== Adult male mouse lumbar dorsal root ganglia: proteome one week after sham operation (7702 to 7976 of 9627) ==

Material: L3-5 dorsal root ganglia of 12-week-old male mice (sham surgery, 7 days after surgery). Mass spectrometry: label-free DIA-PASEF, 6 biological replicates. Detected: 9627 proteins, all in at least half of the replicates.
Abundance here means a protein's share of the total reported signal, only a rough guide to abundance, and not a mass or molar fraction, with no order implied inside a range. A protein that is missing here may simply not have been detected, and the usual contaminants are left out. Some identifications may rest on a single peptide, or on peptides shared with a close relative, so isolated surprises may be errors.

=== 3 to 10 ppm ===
Accs
Actr8
Adgrb1
Adgrb3
Adgre1
Agmo
Ahi1
Aig1
Alas1
Amigo2
Ammecr1l
Amt
Angpt2
Ap1g2
Ap5m1
Apaf1
Apba3
Apobr
Arhgap29
Arhgap30/Arhgap32/Arhgap33
Arhgap36
Arid2
Arl4c
Arnt
Asb1
Atpsckmt
B3GNT2
Bach1
Bak1
Banp
Bin2
Bloc1s3
Bloc1s4
Bmx
Bod1/Bod1l
Brd9
Brpf1
C9orf72
Camk1g
Camkmt
Carnmt1
Ccdc12
Ccdc137
Ccnk
Cd177
Cdadc1
Cdc42bpg
Cdc42ep5
Cep112
Cep43
Cgrrf1
Chml
Chuk
Clasrp
Cmc1
Cmtm3
Cop1
Cox4i2
Cpa4
Crls1
Crtc2
Csgalnact1
Csmd1
Ctdsp2
Ctsg
Cyp4b1/Cyp4x1
Cyp7b1
Daxx
Dbr1
Ddc
Ddx10
Ddx31
Dennd2a
Dhtkd1
Dhx40
Dnaaf9
Dner
Dnttip1
Ece2
Edem2
Ednra
Elfn1
Emg1
Enpp6
Erf
Fam193a
Fam241a
Fam76a
Fam83h
Fbxl3
Fbxo9
Fgd2
Fktn
Flcn
Flywch1
Foxo1
Fxyd7
Galnt10
Gls2
Gm5629
Grpel2
Gtf2h1
Hcn4
Hs6st1
Hspb11
Ilrun
Ints8
Ippk
Isg20l2
Jmjd7
Josd1
Kcnc3
Kifc3
Kin
Klhdc4
Klhl29
Klhl42
Ksr2
Lef1/Tcf7/Tcf7l1
Loxl3
Lrrc4/Lrrc4b/Lrrc4c
Lrrc8b
Lrrtm4
Ltbp3
Ly6h
Lysmd1
Mafg
Malrd1
Man1a1
Map3k3
Mcm4
Mcm7
Mcoln1
Med25
Med6
Med7
Mgat4b
Mgme1
Mlh1
Mob3a
Mphosph8
Mrtfa
Mup20
Myct1
Myoc
Myom1
Myoz1
Napepld
Nat14
Nek4
Nfkbia
Nfrkb
Nmnat2
Nop14
Nop53
Nos3
Nr2c2ap
Nsd2
Nudt8
Nyap2
Obi1
Oprm1
Orm2
Otud3
Pacc1
Pbld2
Pdf
Phc3
Phlpp2
Plekha3
Plekho1
Plod2
Pnma2
Pnpla2
Pold3
Polr2l
Pot1
Pou4f1/Pou4f2
Ppfibp2
Ppp1r14c
Pros1
Prox2
Prxl2c
Psen2
Ptp4a3
Ptpn3
Ptprm
Ptprn2
Rab27b
Rab30
Rab36
Rab38
Rasgrp1
Rbm12b2
Rcc1l
Rce1
Rchy1
Rdh12
Rfesd
Rgs4
Riok2
Rlim
Rnaseh1
Rpgr
Rragd
Rxra
Sdad1
Sdk2
Sema4a
Sema4c
Serac1
Setd2
Sez6l
Sgf29
Sgk3
Shisa3
Siah1a
Sike1
Six4
Slc1a2
Slc22a17
Slc22a3
Slc25a45
Slc39a14
Slc43a2
Slc7a6
Slco2b1
Slx9
Smad9
Smim14
Smug1
Snx11
Snx25
Sp110
Sppl3
Sra1
Srebf1
Ss18l1
Taf10
Taf5l
Tasor
Tbc1d1
Tbc1d32
TCAIM
Ten1
Tepsin
Tmc6
Tmem127
Tnc
Tnmd
Trim26
Trim8
Trpm7
Tsen54
Tspan2
Tspo
Tspyl5
Ttc28
Ttc7a
Ttf2
Ttyh2
Tysnd1
Ugt1a7
Unc13a/Unc13b/Unc13c
Utp14a
Vav1
Vill
Wiz
Wrn
Zdhhc20
Zdhhc23
Zfp41
Zkscan1
Zmynd15
Znf771